Title: Zymomonas mobilis ZMO1933, Type I restriction modification DNA specificity domain-containing protein

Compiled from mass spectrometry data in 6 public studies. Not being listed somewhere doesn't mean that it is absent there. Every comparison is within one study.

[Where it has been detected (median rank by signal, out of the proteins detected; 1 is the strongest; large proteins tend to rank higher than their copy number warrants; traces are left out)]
cultured cells; #540 of 1500 (6 studies, 420 to 610)

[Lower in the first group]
cell pellets of Zymomonas mobilis ZM4 expressing Caulobacter crescentus glycosyl hydrolase GH3 | cellobiose-adapted growth vs glucose growth | 1.8× (n=3)
extracellular fraction (culture supernatant) of Zymomonas mobilis ZM4 expressing Caulobacter crescentus glycosyl hydrolase GH3 | sucrose-adapted growth vs glucose growth | 1.5× (n=3)
Zymomonas mobilis ZM4 cultures grown anaerobically | 0.8 M ethanol vs untreated minimal medium | 1.6× (n=3)
Zymomonas mobilis ZM4 cultures grown anaerobically | 0.15 M isobutanol vs untreated minimal medium | 1.5× (n=4)